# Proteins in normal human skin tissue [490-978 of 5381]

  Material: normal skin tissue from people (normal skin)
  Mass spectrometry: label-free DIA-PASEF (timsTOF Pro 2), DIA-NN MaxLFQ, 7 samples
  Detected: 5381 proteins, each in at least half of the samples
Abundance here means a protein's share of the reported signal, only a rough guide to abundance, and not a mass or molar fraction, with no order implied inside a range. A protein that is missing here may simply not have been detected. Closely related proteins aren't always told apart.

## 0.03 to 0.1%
gene	accession	protein
ACADVL	P49748	Very long-chain specific acyl-CoA dehydrogenase, mitochondrial
ACSL1	P33121	Long-chain-fatty-acid--CoA ligase 1
ADD1	P35611	Alpha-adducin
AKR1A1	P14550	Aldo-keto reductase family 1 member A1
ALDH3A1	P30838	Aldehyde dehydrogenase, dimeric NADP-preferring
ALDH7A1	P49419	Alpha-aminoadipic semialdehyde dehydrogenase
ANPEP	P15144	Aminopeptidase N
ARCN1	P48444	Coatomer subunit delta
ARF6	P62330	ADP-ribosylation factor 6
ARPC1A	Q92747	Actin-related protein 2/3 complex subunit 1A
ASAH1	Q13510	Acid ceramidase
ATIC	P31939	Bifunctional purine biosynthesis protein ATIC
ATP5PO	P48047	ATP synthase peripheral stalk subunit OSCP, mitochondrial
BCAP31	P51572	B-cell receptor-associated protein 31
CA2	P00918	Carbonic anhydrase 2
CAST	P20810	Calpastatin
CCT2	P78371	T-complex protein 1 subunit beta
CDSN	Q15517	Corneodesmosin
CNDP2	Q96KP4	Cytosolic non-specific dipeptidase
COL18A1	P39060	Collagen alpha-1(XVIII) chain
COPA	P53621	Coatomer subunit alpha
COX5A	P20674	Cytochrome c oxidase subunit 5A, mitochondrial
CUTA	O60888	Protein CutA
DDB1	Q16531	DNA damage-binding protein 1
DDX49	Q9Y6V7	Probable ATP-dependent RNA helicase DDX49
DSG1	Q02413	Desmoglein-1
EEF1G	P26641	Elongation factor 1-gamma
EIF3A	Q14152	Eukaryotic translation initiation factor 3 subunit A
EIF3H	O15372	Eukaryotic translation initiation factor 3 subunit H
EIF5A	P63241	Eukaryotic translation initiation factor 5A-1
EPPK1	P58107	Epiplakin
EVPL	Q92817	Envoplakin
F2	P00734	Prothrombin
FABP4	P15090	Fatty acid-binding protein, adipocyte
GET3	O43681	ATPase GET3
GLI1	P08151	Zinc finger protein GLI1
GLO1	Q04760	Lactoylglutathione lyase
GSTM3	P21266	Glutathione S-transferase Mu 3
GSTO1	P78417	Glutathione S-transferase omega-1
HADHA	P40939	Trifunctional enzyme subunit alpha, mitochondrial
HCLS1	P14317	Hematopoietic lineage cell-specific protein
HK1	P19367	Hexokinase-1
HLA-DRA	P01903	HLA class II histocompatibility antigen, DR alpha chain
HOPX	Q9BPY8	Homeodomain-only protein
HSPA2	P54652	Heat shock-related 70 kDa protein 2
IDE	P14735	Insulin-degrading enzyme
IGHV3-7	P01780	Immunoglobulin heavy variable 3-7
IGHV3-74	A0A0B4J1X5	Immunoglobulin heavy variable 3-74
IGLV1-47	P01700	Immunoglobulin lambda variable 1-47
ILF3	Q12906	Interleukin enhancer-binding factor 3
ITGB1	P05556	Integrin beta-1
ITIH1	P19827	Inter-alpha-trypsin inhibitor heavy chain H1
KLK7	P49862	Kallikrein-7
KRT9	P35527	Keratin, type I cytoskeletal 9
LAMC1	P11047	Laminin subunit gamma-1
LRG1	P02750	Leucine-rich alpha-2-glycoprotein
LRP1	Q07954	Prolow-density lipoprotein receptor-related protein 1
LYPLA1	O75608	Acyl-protein thioesterase 1
LYZ	P61626	Lysozyme C
MAOB	P27338	Amine oxidase [flavin-containing] B
MARCKS	P29966	Myristoylated alanine-rich C-kinase substrate
MAT2B	Q9NZL9	Methionine adenosyltransferase 2 subunit beta
MYOF	Q9NZM1	Myoferlin
NDUFS3	O75489	NADH dehydrogenase [ubiquinone] iron-sulfur protein 3, mitochondrial
NIBAN2	Q96TA1	Protein Niban 2
NUDT5	Q9UKK9	ADP-sugar pyrophosphatase
OGDH	Q02218	2-oxoglutarate dehydrogenase complex component E1
OLFML3	Q9NRN5	Olfactomedin-like protein 3
PA2G4	Q9UQ80	Proliferation-associated protein 2G4
PAFAH1B1	P43034	Platelet-activating factor acetylhydrolase IB subunit beta
PDIA6	Q15084	Protein disulfide-isomerase A6
PGAM1	P18669	Phosphoglycerate mutase 1
PKP3	Q9Y446	Plakophilin-3
PLD3	Q8IV08	5'-3' exonuclease PLD3
PLG	P00747	Plasminogen
PPA1	Q15181	Inorganic pyrophosphatase
PPA2	Q9H2U2	Inorganic pyrophosphatase 2, mitochondrial
PPP2CB	P62714	Serine/threonine-protein phosphatase 2A catalytic subunit beta isoform
PRDX2	P32119	Peroxiredoxin-2
PSMA1	P25786	Proteasome subunit alpha type-1
PSMB2	P49721	Proteasome subunit beta type-2
PSMB6	P28072	Proteasome subunit beta type-6
PSMC2	P35998	26S proteasome regulatory subunit 7
PSMC4	P43686	26S proteasome regulatory subunit 6B
PSMD14	O00487	26S proteasome non-ATPase regulatory subunit 14
PTBP1	P26599	Polypyrimidine tract-binding protein 1
RAB14	P61106	Ras-related protein Rab-14
RAB18	Q9NP72	Ras-related protein Rab-18
RAB6A	P20340	Ras-related protein Rab-6A
RBMX	P38159	RNA-binding motif protein, X chromosome
RNPEP	Q9H4A4	Aminopeptidase B
RPL18A	Q02543	Large ribosomal subunit protein eL20
RPS16	P62249	Small ribosomal subunit protein uS9
RPS2	P15880	Small ribosomal subunit protein uS5
RPS20	P60866	Small ribosomal subunit protein uS10
SERPINB6	P35237	Serpin B6
SERPINF1	P36955	Pigment epithelium-derived factor
SLC25A24	Q6NUK1	Mitochondrial adenyl nucleotide antiporter SLC25A24
SND1	Q7KZF4	Staphylococcal nuclease domain-containing protein 1
SPTBN1	Q01082	Spectrin beta chain, non-erythrocytic 1
SRSF7	Q16629	Serine/arginine-rich splicing factor 7
STIP1	P31948	Stress-induced-phosphoprotein 1
TCP1	P17987	T-complex protein 1 subunit alpha
TGM3	Q08188	Protein-glutamine gamma-glutamyltransferase E
TMPO	P42166	Lamina-associated polypeptide 2, isoform alpha
TUBA1A	Q71U36	Tubulin alpha-1A chain
TUBB3	Q13509	Tubulin beta-3 chain
UBE2L3	P68036	Ubiquitin-conjugating enzyme E2 L3
UBE2V1	Q13404	Ubiquitin-conjugating enzyme E2 variant 1
USP5	P45974	Ubiquitin carboxyl-terminal hydrolase 5
VPS11	Q9H270	Vacuolar protein sorting-associated protein 11 homolog
VPS35	Q96QK1	Vacuolar protein sorting-associated protein 35
VPS4B	O75351	Vacuolar protein sorting-associated protein 4B

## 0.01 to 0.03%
gene	protein id	description
A1BG	P04217	Alpha-1B-glycoprotein
AADAC	P22760	Arylacetamide deacetylase
AARS1	P49588	Alanine--tRNA ligase, cytoplasmic
ACAA2	P42765	3-ketoacyl-CoA thiolase, mitochondrial
ACADM	P11310	Medium-chain specific acyl-CoA dehydrogenase, mitochondrial
ACTR1B	P42025	Beta-centractin
AEBP1	Q8IUX7	Adipocyte enhancer-binding protein 1
AKR1B1	P15121	Aldo-keto reductase family 1 member B1
AKR1B10	O60218	Aldo-keto reductase family 1 member B10
AKR1C1	Q04828	Aldo-keto reductase family 1 member C1
AKR7A2	O43488	Aflatoxin B1 aldehyde reductase member 2
ALDH1A1	P00352	Aldehyde dehydrogenase 1A1
ALDH3A2	P51648	Aldehyde dehydrogenase family 3 member A2
ANP32A	P39687	Acidic leucine-rich nuclear phosphoprotein 32 family member A
AP1B1	Q10567	AP-1 complex subunit beta-1
AP2A1	O95782	AP-2 complex subunit alpha-1
AP2A2	O94973	AP-2 complex subunit alpha-2
AP2B1	P63010	AP-2 complex subunit beta
APMAP	Q9HDC9	Adipocyte plasma membrane-associated protein
APOA2	P02652	Apolipoprotein A-II
APOA4	P06727	Apolipoprotein A-IV
APOE	P02649	Apolipoprotein E
ARF4	P18085	ADP-ribosylation factor 4
ARG1	P05089	Arginase-1
ARL1	P40616	ADP-ribosylation factor-like protein 1
ASPH	Q12797	Aspartyl/asparaginyl beta-hydroxylase
ASS1	P00966	Argininosuccinate synthase
ATP1B3	P54709	Sodium/potassium-transporting ATPase subunit beta-3
ATP2A2	P16615	Sarcoplasmic/endoplasmic reticulum calcium ATPase 2
ATP2B4	P23634	Plasma membrane calcium-transporting ATPase 4
ATP5F1C	P36542	ATP synthase F(1) complex subunit gamma, mitochondrial
ATP5ME	P56385	ATP synthase F(0) complex subunit e, mitochondrial
ATP5PB	P24539	ATP synthase peripheral stalk subunit b, mitochondrial
ATP5PD	O75947	ATP synthase peripheral stalk subunit d, mitochondrial
ATP6V1A	P38606	V-type proton ATPase catalytic subunit A
ATP6V1B2	P21281	V-type proton ATPase subunit B, brain isoform
ATP6V1H	Q9UI12	V-type proton ATPase subunit H
AZGP1	P25311	Zinc-alpha-2-glycoprotein
BDH2	Q9BUT1	Dehydrogenase/reductase SDR family member 6
BLMH	Q13867	Bleomycin hydrolase
BLVRA	P53004	Biliverdin reductase A
C1QB	P02746	Complement C1q subcomponent subunit B
CALU	O43852	Calumenin
CAPN2	P17655	Calpain-2 catalytic subunit
CAPZA2	P47755	F-actin-capping protein subunit alpha-2
CAVIN3	Q969G5	Caveolae-associated protein 3
CBR3	O75828	Carbonyl reductase [NADPH] 3
CCT3	P49368	T-complex protein 1 subunit gamma
CCT5	P48643	T-complex protein 1 subunit epsilon
CCT6A	P40227	T-complex protein 1 subunit zeta
CCT7	Q99832	T-complex protein 1 subunit eta
CD109	Q6YHK3	CD109 antigen
CD163	Q86VB7	Scavenger receptor cysteine-rich type 1 protein M130
CD55	P08174	Complement decay-accelerating factor
CD59	P13987	CD59 glycoprotein
CD63	P08962	CD63 antigen
CDC42	P60953	Cell division control protein 42 homolog
CES1	P23141	Liver carboxylesterase 1
CILP	O75339	Cartilage intermediate layer protein 1
CLEC3B	P05452	Tetranectin
CMPK1	P30085	UMP-CMP kinase
CNOT3	O75175	CCR4-NOT transcription complex subunit 3
COG5	Q9UP83	Conserved oligomeric Golgi complex subunit 5
COL15A1	P39059	Collagen alpha-1(XV) chain
COLGALT1	Q8NBJ5	Procollagen galactosyltransferase 1
COPB2	P35606	Coatomer subunit beta'
COPS4	Q9BT78	COP9 signalosome complex subunit 4
COPZ1	P61923	Coatomer subunit zeta-1
CORO1B	Q9BR76	Coronin-1B
CORO1C	Q9ULV4	Coronin-1C
COX7A2	P14406	Cytochrome c oxidase subunit 7A2, mitochondrial
CPNE1	Q99829	Copine-1
CPNE3	O75131	Copine-3
CPVL	Q9H3G5	Probable serine carboxypeptidase CPVL
CRYZ	Q08257	Quinone oxidoreductase
CSE1L	P55060	Exportin-2
CTNNB1	P35222	Catenin beta-1
CTSZ	Q9UBR2	Cathepsin Z
CYB5A	P00167	Cytochrome b5
CYB5B	O43169	Cytochrome b5 type B
CYB5R1	Q9UHQ9	NADH-cytochrome b5 reductase 1
CYFIP1	Q7L576	Cytoplasmic FMR1-interacting protein 1
DAD1	P61803	Dolichyl-diphosphooligosaccharide--protein glycosyltransferase subunit DAD1
DARS1	P14868	Aspartate--tRNA ligase, cytoplasmic
DBNL	Q9UJU6	Drebrin-like protein
DCTN2	Q13561	Dynactin subunit 2
DDAH2	O95865	Putative hydrolase DDAH2
DDX1	Q92499	ATP-dependent RNA helicase DDX1
DDX3X	O00571	ATP-dependent RNA helicase DDX3X
DEFA1/DEFA3	P59665	Neutrophil defensin 1
DENR	O43583	Density-regulated protein
DHX15	O43143	ATP-dependent RNA helicase DHX15
DMKN	Q6E0U4	Dermokine
DNM1L	O00429	Dynamin-1-like protein
DNPEP	Q9ULA0	Aspartyl aminopeptidase
DPP4	P27487	Dipeptidyl peptidase 4
DPYSL3	Q14195	Dihydropyrimidinase-related protein 3
DSC1	Q08554	Desmocollin-1
DSC3	Q14574	Desmocollin-3
DYNC1I2	Q13409	Cytoplasmic dynein 1 intermediate chain 2
DYNLL1/DYNLL2	P63167	Dynein light chain 1, cytoplasmic
DYNLRB1	Q9NP97	Dynein light chain roadblock-type 1
ECM1	Q16610	Extracellular matrix protein 1
EHD1	Q9H4M9	EH domain-containing protein 1
EHD4	Q9H223	EH domain-containing protein 4
EIF2S3	P41091	Eukaryotic translation initiation factor 2 subunit 3
EIF3B	P55884	Eukaryotic translation initiation factor 3 subunit B
EIF3CL/EIF3C	B5ME19	Eukaryotic translation initiation factor 3 subunit C-like protein
EIF3E	P60228	Eukaryotic translation initiation factor 3 subunit E
EIF3K	Q9UBQ5	Eukaryotic translation initiation factor 3 subunit K
EIF4A2	Q14240	Eukaryotic initiation factor 4A-II
EIF4A3	P38919	Eukaryotic initiation factor 4A-III
ELAVL1	Q15717	ELAV-like protein 1
ERP29	P30040	Endoplasmic reticulum resident protein 29
ERP44	Q9BS26	Endoplasmic reticulum resident protein 44
ESRP1	Q6NXG1	Epithelial splicing regulatory protein 1
ESYT1	Q9BSJ8	Extended synaptotagmin-1
ETF1	P62495	Eukaryotic peptide chain release factor subunit 1
ETHE1	O95571	Persulfide dioxygenase ETHE1, mitochondrial
EXOC4	Q96A65	Exocyst complex component 4
FBLN5	Q9UBX5	Fibulin-5
FERMT2	Q96AC1	Fermitin family homolog 2
FH	P07954	Fumarate hydratase, mitochondrial
FKBP2	P26885	Peptidyl-prolyl cis-trans isomerase FKBP2
FLNC	Q14315	Filamin-C
FMOD	Q06828	Fibromodulin
FOLR2	P14207	Folate receptor beta
FTH1	P02794	Ferritin heavy chain
FUBP1	Q96AE4	Far upstream element-binding protein 1
FUS	P35637	RNA-binding protein FUS
GALK1	P51570	Galactokinase
GALM	Q96C23	Galactose mutarotase
GANAB	Q14697	Neutral alpha-glucosidase AB
GARS1	P41250	Glycine--tRNA ligase
GDI1	P31150	Rab GDP dissociation inhibitor alpha
GFUS	Q13630	GDP-L-fucose synthase
GGH	Q92820	Gamma-glutamyl hydrolase
GLTP	Q9NZD2	Glycolipid transfer protein
GMPPB	Q9Y5P6	Mannose-1-phosphate guanylyltransferase catalytic subunit beta
GNAS	P63092	Guanine nucleotide-binding protein G(s) subunit alpha isoforms short
GNPDA1	P46926	Glucosamine-6-phosphate deaminase 1
GOT1	P17174	Aspartate aminotransferase, cytoplasmic
GPD2	P43304	Glycerol-3-phosphate dehydrogenase, mitochondrial
GPX4	P36969	Phospholipid hydroperoxide glutathione peroxidase GPX4
GSS	P48637	Glutathione synthetase
GSTK1	Q9Y2Q3	Glutathione S-transferase kappa 1
GSTM2	P28161	Glutathione S-transferase Mu 2
H1-0	P07305	Histone H1.0
HADH	Q16836	Hydroxyacyl-coenzyme A dehydrogenase, mitochondrial
HDAC1	Q13547	Histone deacetylase 1
HEBP2	Q9Y5Z4	Heme-binding protein 2
HLA-DRB1	P01911	HLA class II histocompatibility antigen, DRB1 beta chain
HM13	Q8TCT9	Signal peptide peptidase
HNMT	P50135	Histamine N-methyltransferase
HNRNPA3	P51991	Heterogeneous nuclear ribonucleoprotein A3
HNRNPAB	Q99729	Heterogeneous nuclear ribonucleoprotein A/B
HNRNPH3	P31942	Heterogeneous nuclear ribonucleoprotein H3
HNRNPM	P52272	Heterogeneous nuclear ribonucleoprotein M
HSD17B10	Q99714	3-hydroxyacyl-CoA dehydrogenase type-2
HSD17B12	Q53GQ0	Very-long-chain 3-oxoacyl-CoA reductase
HSD17B4	P51659	Peroxisomal multifunctional enzyme type 2
HSPA4	P34932	Heat shock 70 kDa protein 4
HTRA1	Q92743	Serine protease HTRA1
HYDIN	Q4G0P3	Hydrocephalus-inducing protein homolog
IARS1	P41252	Isoleucine--tRNA ligase, cytoplasmic
IGKV3-20	P01619	Immunoglobulin kappa variable 3-20
IGKV3D-20	A0A0C4DH25	Immunoglobulin kappa variable 3D-20
IMPA1	P29218	Inositol monophosphatase 1
IMPDH2	P12268	Inosine-5'-monophosphate dehydrogenase 2
ITGB4	P16144	Integrin beta-4
ITIH4	Q14624	Inter-alpha-trypsin inhibitor heavy chain H4
IVL	P07476	Involucrin
KHSRP	Q92945	Far upstream element-binding protein 2
KPNA6	O60684	Importin subunit alpha-7
KPNB1	Q14974	Importin subunit beta-1
KRT85	P78386	Keratin, type II cuticular Hb5
LAMA4	Q16363	Laminin subunit alpha-4
LAMP1	P11279	Lysosome-associated membrane glycoprotein 1
LAMTOR1	Q6IAA8	Ragulator complex protein LAMTOR1
LANCL1	O43813	Glutathione S-transferase LANCL1
LGALS3BP	Q08380	Galectin-3-binding protein
LIMS1	P48059	LIM and senescent cell antigen-like-containing domain protein 1
LMAN1	P49257	Protein ERGIC-53
LMAN2	Q12907	Vesicular integral-membrane protein VIP36
LMNB1	P20700	Lamin-B1
LORICRIN	P23490	Loricrin
LPP	Q93052	Lipoma-preferred partner
LRPPRC	P42704	Leucine-rich PPR motif-containing protein, mitochondrial
LRRC47	Q8N1G4	Leucine-rich repeat-containing protein 47
LSM7	Q9UK45	U6 snRNA-associated Sm-like protein LSm7
LY6D	Q14210	Lymphocyte antigen 6D
LYPD3	O95274	Ly6/PLAUR domain-containing protein 3
MACF1	Q9UPN3	Microtubule-actin cross-linking factor 1, isoforms 1/2/3/4/5
MAGOH/MAGOHB	P61326	Protein mago nashi homolog
MAOA	P21397	Amine oxidase [flavin-containing] A
MAPK1	P28482	Mitogen-activated protein kinase 1
MCTS1	Q9ULC4	Malignant T-cell-amplified sequence 1
ME1	P48163	NADP-dependent malic enzyme
MFAP2	P55001	Microfibrillar-associated protein 2
MFGE8	Q08431	Lactadherin
MGST3	O14880	Glutathione S-transferase 3, mitochondrial
MYL3	P08590	Myosin light chain 3
MYLK	Q15746	Myosin light chain kinase, smooth muscle
NACA	E9PAV3	Nascent polypeptide-associated complex subunit alpha, muscle-specific form
NAP1L4	Q99733	Nucleosome assembly protein 1-like 4
NAPA	P54920	Alpha-soluble NSF attachment protein
NDRG2	Q9UN36	Protein NDRG2
NDUFA11	Q86Y39	NADH dehydrogenase [ubiquinone] 1 alpha subcomplex subunit 11
NDUFA2	O43678	NADH dehydrogenase [ubiquinone] 1 alpha subcomplex subunit 2
NDUFA4	O00483	Cytochrome c oxidase subunit NDUFA4
NDUFB3	O43676	NADH dehydrogenase [ubiquinone] 1 beta subcomplex subunit 3
NDUFB4	O95168	NADH dehydrogenase [ubiquinone] 1 beta subcomplex subunit 4
NDUFS1	P28331	NADH-ubiquinone oxidoreductase 75 kDa subunit, mitochondrial
NDUFS2	O75306	NADH dehydrogenase [ubiquinone] iron-sulfur protein 2, mitochondrial
NDUFV1	P49821	NADH dehydrogenase [ubiquinone] flavoprotein 1, mitochondrial
NID1	P14543	Nidogen-1
NIPSNAP2	O75323	Protein NipSnap homolog 2
NIT2	Q9NQR4	Omega-amidase NIT2
NNMT	P40261	Nicotinamide N-methyltransferase
NNT	Q13423	NAD(P) transhydrogenase, mitochondrial
NONO	Q15233	Non-POU domain-containing octamer-binding protein
NPEPPS	P55786	Puromycin-sensitive aminopeptidase
NPM1	P06748	Nucleophosmin
NRAS	P01111	GTPase NRas
NSDHL	Q15738	Sterol-4-alpha-carboxylate 3-dehydrogenase, decarboxylating
NSFL1C	Q9UNZ2	NSFL1 cofactor p47
OLA1	Q9NTK5	Obg-like ATPase 1
ORM2	P19652	Alpha-1-acid glycoprotein 2
PABPC4	Q13310	Polyadenylate-binding protein 4
PAFAH1B2	P68402	Platelet-activating factor acetylhydrolase IB subunit alpha2
PCMT1	P22061	Protein-L-isoaspartate(D-aspartate) O-methyltransferase
PDCD6IP	Q8WUM4	Programmed cell death 6-interacting protein
PDIA4	P13667	Protein disulfide-isomerase A4
PDLIM7	Q9NR12	PDZ and LIM domain protein 7
PEPD	P12955	Xaa-Pro dipeptidase
PFKL	P17858	ATP-dependent 6-phosphofructokinase, liver type
PFKP	Q01813	ATP-dependent 6-phosphofructokinase, platelet type
PGD	P52209	6-phosphogluconate dehydrogenase, decarboxylating
PGM5	Q15124	Phosphoglucomutase-like protein 5
PGRMC1	O00264	Membrane-associated progesterone receptor component 1
PI3	P19957	Elafin
PLTP	P55058	Phospholipid transfer protein
PNP	P00491	Purine nucleoside phosphorylase
PODN	Q7Z5L7	Podocan
POR	P16435	NADPH--cytochrome P450 reductase
PPP1R7	Q15435	Protein phosphatase 1 regulatory subunit 7
PPP2R1A	P30153	Serine/threonine-protein phosphatase 2A 65 kDa regulatory subunit A alpha isoform
PRKAR1A	P10644	cAMP-dependent protein kinase type I-alpha regulatory subunit
PRKCSH	P14314	Glucosidase 2 subunit beta
PRPF19	Q9UMS4	Pre-mRNA-processing factor 19
PSMA3	P25788	Proteasome subunit alpha type-3
PSMA4	P25789	Proteasome subunit alpha type-4
PSMB3	P49720	Proteasome subunit beta type-3
PSMB4	P28070	Proteasome subunit beta type-4
PSMC1	P62191	26S proteasome regulatory subunit 4
PSMC5	P62195	26S proteasome regulatory subunit 8
PSMD11	O00231	26S proteasome non-ATPase regulatory subunit 11
PSMD13	Q9UNM6	26S proteasome non-ATPase regulatory subunit 13
PSMD5	Q16401	26S proteasome non-ATPase regulatory subunit 5
PSMD7	P51665	26S proteasome non-ATPase regulatory subunit 7
PSME2	Q9UL46	Proteasome activator complex subunit 2
PTPA	Q15257	Serine/threonine-protein phosphatase 2A activator
RAB21	Q9UL25	Ras-related protein Rab-21
RAB25	P57735	Ras-related protein Rab-25
RAB35	Q15286	Ras-related protein Rab-35
RAB3D	O95716	Ras-related protein Rab-3D
RAB5A	P20339	Ras-related protein Rab-5A
RAC2	P15153	Ras-related C3 botulinum toxin substrate 2
RAD23A	P54725	UV excision repair protein RAD23 homolog A
RAD23B	P54727	UV excision repair protein RAD23 homolog B
RALY	Q9UKM9	RNA-binding protein Raly
RARS1	P54136	Arginine--tRNA ligase, cytoplasmic
RBM8A	Q9Y5S9	RNA-binding protein 8A
RCN3	Q96D15	Reticulocalbin-3
RECQL	P46063	ATP-dependent DNA helicase Q1
RPL10A	P62906	Large ribosomal subunit protein uL1
RPL13	P26373	Large ribosomal subunit protein eL13
RPL13A	P40429	Large ribosomal subunit protein uL13
RPL17	P18621	Large ribosomal subunit protein uL22
RPL23	P62829	Large ribosomal subunit protein uL14
RPL29	P47914	Large ribosomal subunit protein eL29
RPL5	P46777	Large ribosomal subunit protein uL18
RPS13	P62277	Small ribosomal subunit protein uS15
RPS14	P62263	Small ribosomal subunit protein uS11
RPS17	P08708	Small ribosomal subunit protein eS17
RPS23	P62266	Small ribosomal subunit protein uS12
RPS27	P42677	Small ribosomal subunit protein eS27
RPS5	P46782	Small ribosomal subunit protein uS7
RRAS	P10301	Ras-related protein R-Ras
RSU1	Q15404	Ras suppressor protein 1
S100A13	Q99584	Protein S100-A13
S100A16	Q96FQ6	Protein S100-A16
SAFB	Q15424	Scaffold attachment factor B1
SAR1A	Q9NR31	Small COPII coat GTPase SAR1A
SARNP	P82979	SAP domain-containing ribonucleoprotein
SARS1	P49591	Serine--tRNA ligase, cytoplasmic
SBDS	Q9Y3A5	Ribosome maturation protein SBDS
SDHA	P31040	Succinate dehydrogenase [ubiquinone] flavoprotein subunit, mitochondrial
SEC11A	P67812	Signal peptidase complex catalytic subunit SEC11A
SEPTIN11	Q9NVA2	Septin-11
SEPTIN2	Q15019	Septin-2
SEPTIN9	Q9UHD8	Septin-9
SERPINB4	P48594	Serpin B4
SERPINB8	P50452	Serpin B8
SERPINB9	P50453	Serpin B9
SERPINF2	P08697	Alpha-2-antiplasmin
SF3B1	O75533	Splicing factor 3B subunit 1
SF3B2	Q13435	Splicing factor 3B subunit 2
SFPQ	P23246	Splicing factor, proline- and glutamine-rich
SFXN3	Q9BWM7	Sideroflexin-3
SGSH	P51688	N-sulphoglucosamine sulphohydrolase
SKP1	P63208	S-phase kinase-associated protein 1
SLC25A1	P53007	Tricarboxylate transport protein, mitochondrial
SLC2A1	P11166	Solute carrier family 2, facilitated glucose transporter member 1
SLC30A9	Q6PML9	Proton-coupled zinc antiporter SLC30A9, mitochondrial
SLC4A1	P02730	Band 3 anion transport protein
SLPI	P03973	Antileukoproteinase
SNRPA1	P09661	U2 small nuclear ribonucleoprotein A'
SNRPD3	P62318	Small nuclear ribonucleoprotein Sm D3
SNTB2	Q13425	Beta-2-syntrophin
SNU13	P55769	NHP2-like protein 1
SNX2	O60749	Sorting nexin-2
SNX9	Q9Y5X1	Sorting nexin-9
SORBS3	O60504	Vinexin
SPCS2	Q15005	Signal peptidase complex subunit 2
SPINK5	Q9NQ38	Serine protease inhibitor Kazal-type 5
SPRR2D	P22532	Small proline-rich protein 2D
SRP9	P49458	Signal recognition particle 9 kDa protein
SRPX	P78539	Sushi repeat-containing protein SRPX
SRSF3	P84103	Serine/arginine-rich splicing factor 3
SSB	P05455	Lupus La protein
SSR1	P43307	Translocon-associated protein subunit alpha
ST13P4	Q8IZP2	Putative protein FAM10A4
ST13P5	Q8NFI4	Putative protein FAM10A5
STAT1	P42224	Signal transducer and activator of transcription 1-alpha/beta
STING1	Q86WV6	Stimulator of interferon genes protein
STOM	P27105	Stomatin
STX7	O15400	Syntaxin-7
SUB1	P53999	Activated RNA polymerase II transcriptional coactivator p15
SVIL	O95425	Supervillin
SYNCRIP	O60506	Heterogeneous nuclear ribonucleoprotein Q
SYPL1	Q16563	Synaptophysin-like protein 1
TARS1	P26639	Threonine--tRNA ligase 1, cytoplasmic
TECR	Q9NZ01	Very-long-chain enoyl-CoA reductase
TFG	Q92734	Protein TFG
THBS1	P07996	Thrombospondin-1
THRAP3	Q9Y2W1	Thyroid hormone receptor-associated protein 3
THY1	P04216	Thy-1 membrane glycoprotein
TK2	O00142	Thymidine kinase 2, mitochondrial
TMED10	P49755	Transmembrane emp24 domain-containing protein 10
TMED7	Q9Y3B3	Transmembrane emp24 domain-containing protein 7
TMOD3	Q9NYL9	Tropomodulin-3
TMX1	Q9H3N1	Thioredoxin-related transmembrane protein 1
TMX4	Q9H1E5	Thioredoxin-related transmembrane protein 4
TNKS1BP1	Q9C0C2	182 kDa tankyrase-1-binding protein
TNS1	Q9HBL0	Tensin-1
TRIM28	Q13263	Transcription intermediary factor 1-beta
TSN	Q15631	Translin
TTLL12	Q14166	Tubulin--tyrosine ligase-like protein 12
TTR	P02766	Transthyretin
TUBB2A	Q13885	Tubulin beta-2A chain
TXNDC17	Q9BRA2	Thioredoxin domain-containing protein 17
TXNDC5	Q8NBS9	Thioredoxin domain-containing protein 5
U2AF2	P26368	Splicing factor U2AF 65 kDa subunit
UBE2M	P61081	NEDD8-conjugating enzyme Ubc12
UGP2	Q16851	UTP--glucose-1-phosphate uridylyltransferase
UQCRC1	P31930	Cytochrome b-c1 complex subunit 1, mitochondrial
UQCRC2	P22695	Cytochrome b-c1 complex subunit 2, mitochondrial
UQCRFS1	P47985	Cytochrome b-c1 complex subunit Rieske, mitochondrial
USO1	O60763	General vesicular transport factor p115
USP14	P54578	Ubiquitin carboxyl-terminal hydrolase 14
VAMP2/VAMP3	P63027	Vesicle-associated membrane protein 2
VPS29	Q9UBQ0	Vacuolar protein sorting-associated protein 29
VWF	P04275	von Willebrand factor
YBX3	P16989	Y-box-binding protein 3
YWHAH	Q04917	14-3-3 protein eta